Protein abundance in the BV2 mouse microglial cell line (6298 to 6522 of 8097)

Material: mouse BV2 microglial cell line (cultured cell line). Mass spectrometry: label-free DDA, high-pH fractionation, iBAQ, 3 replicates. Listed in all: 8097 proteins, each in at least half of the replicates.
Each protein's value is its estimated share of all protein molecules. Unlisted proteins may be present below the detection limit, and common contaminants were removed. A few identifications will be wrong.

6298. Cox18 (Cytochrome c oxidase assembly protein COX18, mitochondrial): 1.7 ppm
6299. Nfix (Nuclear factor 1 X-type): 1.7 ppm
6300. Cbx4 (E3 SUMO-protein ligase CBX4): 1.7 ppm
6301. Kdm5c (Lysine-specific demethylase 5C): 1.7 ppm
6302. Tspan4 (Tetraspanin-4): 1.7 ppm
6303. Abca9 (ATP-binding cassette sub-family A member 9): 1.7 ppm
6304. Ska3 (SKA complex subunit 3): 1.7 ppm
6305. Slc2a8 (Solute carrier family 2, facilitated glucose transporter member 8): 1.7 ppm
6306. Rusc2 (AP-4 complex accessory subunit RUSC2): 1.7 ppm
6307. Sec22a (Vesicle-trafficking protein SEC22a): 1.7 ppm
6308. Fam151b (Protein FAM151B): 1.7 ppm
6309. Angel2 (Protein angel homolog 2): 1.7 ppm
6310. Chd3 (Chromodomain helicase DNA binding protein 3): 1.7 ppm
6311. Pik3r5 (Phosphoinositide 3-kinase regulatory subunit 5): 1.7 ppm
6312. Tlr4 (Toll-like receptor 4): 1.7 ppm
6313. Secisbp2l (Selenocysteine insertion sequence-binding protein 2-like): 1.7 ppm
6314. Clk2 (Dual specificity protein kinase CLK2): 1.7 ppm
6315. Plekha1 (Pleckstrin homology domain-containing family A member 1): 1.7 ppm
6316. Lrrc8a (Volume-regulated anion channel subunit LRRC8A): 1.7 ppm
6317. S100pbp (S100P-binding protein): 1.7 ppm
6318. Ocrl (Inositol polyphosphate 5-phosphatase OCRL): 1.7 ppm
6319. Nabp1 (SOSS complex subunit B2): 1.7 ppm
6320. Cdk8 (Cyclin-dependent kinase 8): 1.7 ppm
6321. Mapk6 (Mitogen-activated protein kinase 6): 1.7 ppm
6322. Fam185a (Protein FAM185A): 1.7 ppm
6323. Fam120c (Constitutive coactivator of PPAR-gamma-like protein 2): 1.7 ppm
6324. Chka (Choline kinase alpha): 1.7 ppm
6325. Poc5 (Centrosomal protein POC5): 1.7 ppm
6326. Airim (AFG2-interacting ribosome maturation factor): 1.7 ppm
6327. Eif1b (Eukaryotic translation initiation factor 1b): 1.7 ppm
6328. Inip (SOSS complex subunit C): 1.7 ppm
6329. Map2k5 (Dual specificity mitogen-activated protein kinase kinase 5): 1.7 ppm
6330. Plpp6 (Polyisoprenoid diphosphate/phosphate phosphohydrolase PLPP6): 1.7 ppm
6331. Ubr3 (E3 ubiquitin-protein ligase UBR3): 1.7 ppm
6332. Mvb12b (Multivesicular body subunit 12B): 1.7 ppm
6333. Kmt2d (Histone-lysine N-methyltransferase 2D): 1.7 ppm
6334. Mllt1 (Btk-PH-domain binding protein): 1.7 ppm
6335. Ubxn2b (UBX domain-containing protein 2B): 1.7 ppm
6336. Fam234b (Protein FAM234B): 1.7 ppm
6337. Gpbp1 (Vasculin): 1.7 ppm
6338. Mtg2 (Mitochondrial ribosome-associated GTPase 2): 1.7 ppm
6339. Avpi1 (Arginine vasopressin-induced protein 1): 1.7 ppm
6340. Nbr1 (Next to BRCA1 gene 1 protein): 1.7 ppm
6341. Shpk (Sedoheptulokinase): 1.7 ppm
6342. Phrf1 (PHD and RING finger domain-containing protein 1): 1.7 ppm
6343. Ess2 (Splicing factor ESS-2 homolog): 1.7 ppm
6344. Ralgps2 (Ras-specific guanine nucleotide-releasing factor RalGPS2): 1.7 ppm
6345. Rin1 (Ras and Rab interactor 1): 1.7 ppm
6346. Sardh (Sarcosine dehydrogenase, mitochondrial): 1.7 ppm
6347. Rbmx (RNA-binding motif protein, X chromosome): 1.6 ppm
6348. Mapkbp1 (Mitogen-activated protein kinase-binding protein 1): 1.6 ppm
6349. Ipo8 (Importin-8): 1.6 ppm
6350. Itgb1bp1 (Integrin beta-1-binding protein 1): 1.6 ppm
6351. Slc25a33 (Solute carrier family 25 member 33): 1.6 ppm
6352. Zcchc2 (Zinc finger CCHC domain-containing protein 2): 1.6 ppm
6353. Cdyl2 (Chromodomain Y-like protein 2): 1.6 ppm
6354. Elk4 (ETS domain-containing protein Elk-4): 1.6 ppm
6355. Oscp1 (Protein OSCP1): 1.6 ppm
6356. Arhgap11a (Rho GTPase-activating protein 11A): 1.6 ppm
6357. Mocs1 (Molybdenum cofactor biosynthesis protein 1): 1.6 ppm
6358. Pnisr (Arginine/serine-rich protein PNISR): 1.6 ppm
6359. Mtf2 (Metal-response element-binding transcription factor 2): 1.6 ppm
6360. Sh3pxd2a (SH3 and PX domain-containing protein 2A): 1.6 ppm
6361. Wdr24 (GATOR2 complex protein WDR24): 1.6 ppm
6362. Pstk (L-seryl-tRNA(Sec) kinase): 1.6 ppm
6363. Kdelr3 (ER lumen protein-retaining receptor 3): 1.6 ppm
6364. Ccdc186 (Coiled-coil domain-containing protein 186): 1.6 ppm
6365. Trim26 (Tripartite motif-containing protein 26): 1.6 ppm
6366. Tada3 (Transcriptional adapter 3): 1.6 ppm
6367. Pomgnt2 (Protein O-linked-mannose beta-1,4-N-acetylglucosaminyltransferase 2): 1.6 ppm
6368. Chst12 (Carbohydrate sulfotransferase 12): 1.6 ppm
6369. Dcp2 (m7GpppN-mRNA hydrolase): 1.6 ppm
6370. Iqce (IQ domain-containing protein E): 1.6 ppm
6371. Srgap3 (SLIT-ROBO Rho GTPase-activating protein 3): 1.6 ppm
6372. Snta1 (Alpha-1-syntrophin): 1.6 ppm
6373. Pigq (Phosphatidylinositol N-acetylglucosaminyltransferase subunit Q): 1.6 ppm
6374. Txndc11 (Thioredoxin domain-containing protein 11): 1.6 ppm
6375. Thbd (Thrombomodulin): 1.6 ppm
6376. Alg10b (Dol-P-Glc:Glc(2)Man(9)GlcNAc(2)-PP-Dol alpha-1,2-glucosyltransferase): 1.6 ppm
6377. Myh11 (Myosin-11): 1.6 ppm
6378. Sh3bp4 (SH3 domain-binding protein 4): 1.6 ppm
6379. Capn7 (Calpain-7): 1.6 ppm
6380. Agap1 (Arf-GAP with GTPase, ANK repeat and PH domain-containing protein 1): 1.6 ppm
6381. Hyal1 (Hyaluronidase-1): 1.6 ppm
6382. B3galt6 (Beta-1,3-galactosyltransferase 6): 1.6 ppm
6383. Tdrd7 (Tudor domain-containing protein 7): 1.6 ppm
6384. Brd9 (Bromodomain-containing protein 9): 1.6 ppm
6385. Rnf216 (E3 ubiquitin-protein ligase RNF216): 1.6 ppm
6386. Rassf8 (Ras association domain-containing protein 8): 1.6 ppm
6387. Lyz1 (Lysozyme C-1): 1.6 ppm
6388. Kdm6a (Lysine-specific demethylase 6A): 1.6 ppm
6389. Pwwp3a (PWWP domain-containing DNA repair factor 3A): 1.6 ppm
6390. Aph1c (Putative gamma-secretase subunit APH-1C): 1.6 ppm
6391. Atp23 (Mitochondrial inner membrane protease ATP23 homolog): 1.6 ppm
6392. Tmem242 (Transmembrane protein 242): 1.6 ppm
6393. Sec14l1 (SEC14-like protein 1): 1.6 ppm
6394. Gpat3 (Glycerol-3-phosphate acyltransferase 3): 1.6 ppm
6395. Brms1 (Breast cancer metastasis-suppressor 1 homolog): 1.6 ppm
6396. Mier1 (Mesoderm induction early response protein 1): 1.6 ppm
6397. Llgl1 (Lethal(2) giant larvae protein homolog 1): 1.6 ppm
6398. Hsf1 (Heat shock factor protein 1): 1.6 ppm
6399. Zbtb21 (Zinc finger and BTB domain containing 21): 1.6 ppm
6400. Tecpr2 (Tectonin beta-propeller repeat containing 2): 1.6 ppm
6401. Palm (Paralemmin-1): 1.6 ppm
6402. Cdpf1 (Cysteine-rich DPF motif domain-containing protein 1): 1.6 ppm
6403. Dusp4 (Dual specificity protein phosphatase 4): 1.5 ppm
6404. R3hcc1 (R3H and coiled-coil domain-containing protein 1): 1.5 ppm
6405. Ppef2 (Serine/threonine-protein phosphatase with EF-hands 2): 1.5 ppm
6406. Pus3 (tRNA pseudouridine(38/39) synthase): 1.5 ppm
6407. Lamtor5 (Ragulator complex protein LAMTOR5): 1.5 ppm
6408. Elovl4 (Very long chain fatty acid elongase 4): 1.5 ppm
6409. Ddx11 (ATP-dependent DNA helicase DDX11): 1.5 ppm
6410. Mplkip (M-phase-specific PLK1-interacting protein): 1.5 ppm
6411. Dclk2 (Serine/threonine-protein kinase DCLK2): 1.5 ppm
6412. Napb (Beta-soluble NSF attachment protein): 1.5 ppm
6413. Spty2d1 (Protein SPT2 homolog): 1.5 ppm
6414. Tmem129 (E3 ubiquitin-protein ligase TM129): 1.5 ppm
6415. Peg10 (Retrotransposon-derived protein PEG10): 1.5 ppm
6416. Gpr180 (Integral membrane protein GPR180): 1.5 ppm
6417. Armc9 (LisH domain-containing protein ARMC9): 1.5 ppm
6418. Rad51b (DNA repair protein RAD51 homolog 2): 1.5 ppm
6419. Pak4 (Serine/threonine-protein kinase PAK 4): 1.5 ppm
6420. Als2cl (ALS2 C-terminal-like protein): 1.5 ppm
6421. B4gat1 (Beta-1,4-glucuronyltransferase 1): 1.5 ppm
6422. Fam174a (Membrane protein FAM174A): 1.5 ppm
6423. Cd72 (B-cell differentiation antigen CD72): 1.5 ppm
6424. Flt1 (Vascular endothelial growth factor receptor 1): 1.5 ppm
6425. Cep192 (Centrosomal protein 192): 1.5 ppm
6426. Fiz1 (Flt3-interacting zinc finger protein 1): 1.5 ppm
6427. Dhx34 (Probable ATP-dependent RNA helicase DHX34): 1.5 ppm
6428. Fbxo45 (F-box/SPRY domain-containing protein 1): 1.5 ppm
6429. Anapc15 (Anaphase-promoting complex subunit 15): 1.5 ppm
6430. Pdss1 (All trans-polyprenyl-diphosphate synthase PDSS1): 1.5 ppm
6431. Tfb2m (Dimethyladenosine transferase 2, mitochondrial): 1.5 ppm
6432. Rfxap (Regulatory factor X-associated protein): 1.5 ppm
6433. Men1 (Menin): 1.5 ppm
6434. Ngly1 (Peptide-N(4)-(N-acetyl-beta-glucosaminyl)asparagine amidase): 1.5 ppm
6435. Csad (Cysteine sulfinic acid decarboxylase): 1.5 ppm
6436. Tp53bp2 (Apoptosis-stimulating of p53 protein 2): 1.5 ppm
6437. Nrde2 (Nuclear exosome regulator NRDE2): 1.5 ppm
6438. Ercc6 (DNA excision repair protein ERCC-6): 1.5 ppm
6439. Bod1 (Biorientation of chromosomes in cell division protein 1): 1.5 ppm
6440. Lrrc20 (Leucine-rich repeat-containing protein 20): 1.5 ppm
6441. Cask (Peripheral plasma membrane protein CASK): 1.5 ppm
6442. Prkca (Protein kinase C alpha type): 1.5 ppm
6443. Anapc16 (Anaphase-promoting complex subunit 16): 1.5 ppm
6444. Lin54 (Protein lin-54 homolog): 1.5 ppm
6445. C2cd2 (C2 domain-containing protein 2): 1.5 ppm
6446. Malsu1 (Mitochondrial assembly of ribosomal large subunit protein 1): 1.5 ppm
6447. Drosha (Ribonuclease 3): 1.5 ppm
6448. Lilrb4b (Leukocyte immunoglobulin-like receptor subfamily B member 4B): 1.5 ppm
6449. Sfxn2 (Sideroflexin-2): 1.5 ppm
6450. Dusp19 (Dual specificity protein phosphatase 19): 1.5 ppm
6451. Uimc1 (BRCA1-A complex subunit RAP80): 1.5 ppm
6452. Arl5b (ADP-ribosylation factor-like protein 5B): 1.5 ppm
6453. St7 (Suppressor of tumorigenicity 7 protein): 1.5 ppm
6454. Zcchc4 (rRNA N(6)-adenosine-methyltransferase ZCCHC4): 1.5 ppm
6455. Ralgapa1 (Ral GTPase-activating protein subunit alpha-1): 1.5 ppm
6456. Mlx (Max-like protein X): 1.5 ppm
6457. Grm1 (Metabotropic glutamate receptor 1): 1.5 ppm
6458. Fam98c (Family with sequence similarity 98, member C): 1.5 ppm
6459. Cnnm3 (Metal transporter CNNM3): 1.5 ppm
6460. Med12 (Mediator of RNA polymerase II transcription subunit 12): 1.5 ppm
6461. Pcmtd1 (Protein-L-isoaspartate O-methyltransferase domain-containing protein 1): 1.5 ppm
6462. Cgnl1 (Cingulin-like protein 1): 1.5 ppm
6463. Trappc14 (Trafficking protein particle complex subunit 14): 1.5 ppm
6464. Abi3bp (ABI family member 3 binding protein): 1.5 ppm
6465. Slc25a46 (Mitochondrial outer membrane protein SLC25A46): 1.5 ppm
6466. Pwwp2b (PWWP domain containing 2B): 1.5 ppm
6467. Mylk (Myosin light chain kinase, smooth muscle): 1.5 ppm
6468. Aida (Axin interactor, dorsalization-associated protein): 1.5 ppm
6469. Rchy1 (RING finger and CHY zinc finger domain-containing protein 1): 1.5 ppm
6470. Aamdc (Mth938 domain-containing protein): 1.5 ppm
6471. Lmtk2 (Serine/threonine-protein kinase LMTK2): 1.5 ppm
6472. Tifab (TRAF-interacting protein with FHA domain-containing protein B): 1.5 ppm
6473. Alkbh6 (Probable RNA/DNA demethylase ALKBH6): 1.5 ppm
6474. Cdc7 (Cell division cycle 7-related protein kinase): 1.5 ppm
6475. Ankh (Mineralization regulator ANKH): 1.5 ppm
6476. Gmeb1 (Glucocorticoid modulatory element-binding protein 1): 1.5 ppm
6477. Lyrm1 (LYR motif-containing protein 1): 1.4 ppm
6478. Cdc42ep3 (Cdc42 effector protein 3): 1.4 ppm
6479. Pycr1 (Pyrroline-5-carboxylate reductase 1, mitochondrial): 1.4 ppm
6480. Msh3 (DNA mismatch repair protein Msh3): 1.4 ppm
6481. Foxj3 (Forkhead box protein J3): 1.4 ppm
6482. Crtc1 (CREB-regulated transcription coactivator 1): 1.4 ppm
6483. Klhl25 (Kelch-like protein 25): 1.4 ppm
6484. Usp36 (Ubiquitin carboxyl-terminal hydrolase 36): 1.4 ppm
6485. Cd200r1 (Cell surface glycoprotein CD200 receptor 1): 1.4 ppm
6486. Slc39a14 (Metal cation symporter ZIP14): 1.4 ppm
6487. Cdk14 (Cyclin-dependent kinase 14): 1.4 ppm
6488. Ift57 (Intraflagellar transport protein 57 homolog): 1.4 ppm
6489. Hmgxb4 (High mobility group protein 2-like 1): 1.4 ppm
6490. Casp2 (Caspase-2): 1.4 ppm
6491. Sh2b1 (SH2B adapter protein 1): 1.4 ppm
6492. Mcoln1 (Mucolipin-1): 1.4 ppm
6493. Helz (Probable helicase with zinc finger domain): 1.4 ppm
6494. Thumpd2 (U6 snRNA (guanine-N(2))-methyltransferase THUMPD2): 1.4 ppm
6495. Fbxw7 (F-box/WD repeat-containing protein 7): 1.4 ppm
6496. Mprip (Myosin phosphatase Rho-interacting protein): 1.4 ppm
6497. Usp28 (Ubiquitin carboxyl-terminal hydrolase 28): 1.4 ppm
6498. Aatk (Serine/threonine-protein kinase LMTK1): 1.4 ppm
6499. Ncoa1 (Nuclear receptor coactivator 1): 1.4 ppm
6500. Herc2 (E3 ubiquitin-protein ligase HERC2): 1.4 ppm
6501. D3Ertd751e (UPF0462 protein C4orf33 homolog): 1.4 ppm
6502. Dnmbp (Dynamin-binding protein): 1.4 ppm
6503. Tmem208 (Transmembrane protein 208): 1.4 ppm
6504. Def8 (Differentially expressed in FDCP 8): 1.4 ppm
6505. Fam118a (Protein FAM118A): 1.4 ppm
6506. Zdhhc12 (Palmitoyltransferase ZDHHC12): 1.4 ppm
6507. Dhrs3 (Short-chain dehydrogenase/reductase 3): 1.4 ppm
6508. Slc35d2 (Nucleotide sugar transporter SLC35D2): 1.4 ppm
6509. Kansl2 (KAT8 regulatory NSL complex subunit 2): 1.4 ppm
6510. Tspan7 (Tetraspanin-7): 1.4 ppm
6511. Senp7 (Sentrin-specific protease 7): 1.4 ppm
6512. Fam83h (Protein FAM83H): 1.4 ppm
6513. Acap1 (Arf-GAP with coiled-coil, ANK repeat and PH domain-containing protein 1): 1.4 ppm
6514. Tmem161a (Transmembrane protein 161A): 1.4 ppm
6515. Nsd3 (Histone-lysine N-methyltransferase NSD3): 1.4 ppm
6516. Ift81 (Intraflagellar transport protein 81 homolog): 1.4 ppm
6517. Pigb (GPI alpha-1,2-mannosyltransferase 3): 1.4 ppm
6518. Rwdd2b (RWD domain-containing protein 2B): 1.4 ppm
6519. Brd8 (Bromodomain-containing protein 8): 1.4 ppm
6520. Hira (Protein HIRA): 1.4 ppm
6521. Map3k4 (Mitogen-activated protein kinase kinase kinase 4): 1.4 ppm
6522. Dsp (Desmoplakin): 1.4 ppm